# S100A8 – Protein S100, Sus scrofa

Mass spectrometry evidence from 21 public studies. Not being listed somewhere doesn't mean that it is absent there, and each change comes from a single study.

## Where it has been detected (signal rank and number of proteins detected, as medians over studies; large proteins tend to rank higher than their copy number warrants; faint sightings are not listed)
* airway leukocytes	no. 9 of 2400 (1 study)
* lung upper lobe	no. 170 of 2900 (1 study)
* lung lower lobe	no. 190 of 3200 (1 study)
* peripheral blood mononuclear cells	no. 180 of 2800 (1 study)
* lung	no. 180 of 2800 (2 studies, 60 to 300)
* ileal contents	no. 57 of 270 (1 study)
* sperm	no. 270 of 1800 (1 study)
* lung	no. 610 of 4200 (2 studies, 83 to 1100)
* pancreatic ductal organoids	no. 910 of 8300 (1 study)
* endometrium	no. 820 of 5100 (1 study)
* right atrium	no. 1000 of 5200 (1 study)
* vocal fold	no. 640 of 1600 (1 study)
* liver	no. 1200 of 5600 (1 study)
* stomach fundus	no. 820 of 2400 (1 study)
* blood plasma	no. 630 of 1000 (1 study)
* cecum	no. 1200 of 3500 (1 study)
* heart left ventricle	no. 1200 of 3500 (1 study)
* heart	no. 990 of 2400 (1 study)
* left ventricle	no. 1400 of 5000 (1 study)
* left atrium	no. 1500 of 5200 (1 study)
* proximal colon	no. 1200 of 3500 (1 study)
* stomach pylorus	no. 1200 of 3000 (1 study)
* right ventricle	no. 1600 of 5000 (1 study)
* distal colon	no. 1600 of 3200 (1 study)
* anterior pituitary cells	no. 2900 of 6400 (1 study)
* pancreas	no. 3300 of 6500 (2 studies, 2500 to 4100)

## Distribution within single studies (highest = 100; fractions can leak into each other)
* proximal colon 100, distal colon 95, jejunum 49

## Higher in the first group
* backfat of Ningxiang barrow pigs | 360 days vs 60 days of age | 2.1-fold (n=3)
* lung biopsies of anaesthetised Yorkshire pigs | endpoint after lavage and harmful ventilation vs before injury | 15-fold (n=2)

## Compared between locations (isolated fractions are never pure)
* gastrointestinal mucus of adult pig | jejunum vs proximal colon | 2-fold lower (n=3)